**F2 (Uncharacterized protein) in Cavia porcellus [H0VZS4]**

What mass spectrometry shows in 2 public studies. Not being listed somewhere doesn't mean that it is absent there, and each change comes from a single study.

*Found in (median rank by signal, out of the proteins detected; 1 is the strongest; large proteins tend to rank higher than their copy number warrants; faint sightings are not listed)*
• sclera; rank 240 of 6100 (1 study)
• choroid; rank 310 of 6700 (1 study)

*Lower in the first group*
• aortic constriction plus isoproterenol heart failure vs sham control, in left ventricle free wall of guinea pig hearts: 1.5× (n=4)